PER12, Peroxidase 12 in Arabidopsis thaliana

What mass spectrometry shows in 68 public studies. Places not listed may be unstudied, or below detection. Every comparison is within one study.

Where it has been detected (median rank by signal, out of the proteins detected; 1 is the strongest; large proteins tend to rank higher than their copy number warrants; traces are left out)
* seed; #61 of 1400 (3 studies, 42 to 390)
* leaf epidermis; #200 of 3700 (1 study)
* leaf epidermis (Arabidopsis thaliana with Fusarium graminearum); #220 of 3600 (1 study)
* dry seed; #220 of 2800 (1 study)
* shoot; #350 of 4100 (6 studies, 160 to 700)
* whole plant; #500 of 4600 (5 studies, 290 to 2400)
* seedling; #460 of 3800 (19 studies, middle half 350 to 860)
* rosette; #400 of 2500 (5 studies, 290 to 990)
* leaf; #660 of 2500 (15 studies, middle half 360 to 780)
* mature pollen; #960 of 3700 (1 study)
* embryo; #730 of 1900 (1 study)
* seedling (Arabidopsis thaliana with Actinacidiphila bryophytorum); #870 of 2400 (1 study)
* seedling (Arabidopsis thaliana with Actinacidiphila cocklensis); #880 of 2400 (1 study)
* leaf trichomes; #600 of 940 (1 study)
* root; #1700 of 5700 (6 studies, 1000 to 3300)
* phyllosphere (Methylobacterium extorquens with Arabidopsis thaliana); #1400 of 2200 (1 study)

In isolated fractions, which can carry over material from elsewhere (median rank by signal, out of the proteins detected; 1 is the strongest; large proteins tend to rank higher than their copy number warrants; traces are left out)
* leaf, plasmodesmata; #3 of 150 (1 study)
* leaf, cell wall; #20 of 2300 (1 study)
* seed, polysomes; #34 of 5300 (1 study)
* seed, monosomes; #79 of 6300 (1 study)
* leaf nuclei, nuclear extract; #82 of 1600 (1 study)
* rosette, apoplast; #99 of 820 (1 study)
* leaf, soluble fraction; #170 of 790 (1 study)
* hypocotyl, membranes; #210 of 910 (1 study)
* leaf apoplast, apoplastic fluid; #330 of 1400 (2 studies, 250 to 400)
* leaf apoplast, apoplastic fluid (Arabidopsis thaliana with Albugo laibachii); #540 of 2000 (1 study)

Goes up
* cold (5 °C, 7 days) at low light vs 20 °C at standard light, both with dexamethasone, in leaves of hydroponically grown Arabidopsis thaliana plants carrying dexamethasone-inducible HvCKX2 (DEX:CKX): 2.6×
* cold (5 °C, 7 days) in the dark vs 20 °C at standard light, both with dexamethasone, in leaves of hydroponically grown Arabidopsis thaliana plants carrying dexamethasone-inducible HvCKX2 (DEX:CKX): 2.5×
* Cvi-0 vs Col-0, imbibed seeds, monosomal fraction, in seeds of Arabidopsis thaliana accession Cvi-0 vs seeds of Arabidopsis thaliana accession Col-0: 2.3× (n=3)
* lincomycin vs untreated, in Col-0, in 6-day-old Arabidopsis thaliana Col-0 seedlings: 2× (n=3)
* lincomycin vs untreated, in gun1-102 mutant, in 6-day-old Arabidopsis thaliana gun1-102 mutant seedlings: 2.3× (n=3)
* carbon starvation vs control with carbon, in Arabidopsis thaliana Col-0 plants: 3× (n=4)

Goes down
* simultaneous copper and iron deficiency vs control, in rosette leaves of hydroponically grown Arabidopsis thaliana Col-0 plants: 1.5× (n=4)
* 48 h vs 26 h after imbibition, in seeds of Arabidopsis thaliana Col-0: 2.5× (n=3)
* 72 h vs 48 h after imbibition, in seeds of Arabidopsis thaliana Col-0: 1.6× (n=3)
* 96 h white light vs 0 h (etiolated), in whole seedlings of Arabidopsis thaliana Col-0 grown 3 days in the dark: 1.5× (n=3)
* nitrogen starvation vs control with nitrogen, in Arabidopsis thaliana Col-0 plants: 3.7× (n=4)
* nitrogen starvation vs control with nitrogen, in atg5 knockout, in Arabidopsis thaliana plants: 10× (n=4)
* nitrogen starvation vs control with nitrogen, in atg7 knockout, in Arabidopsis thaliana plants: 2.8× (n=4)
* nitrogen starvation vs control with nitrogen, in atg8 nine-gene mutant, in Arabidopsis thaliana plants: 3.4× (n=4)

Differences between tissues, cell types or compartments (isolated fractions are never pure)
* purified trichomes vs trichome-depleted leaf, in Arabidopsis thaliana: 4× lower (n=4)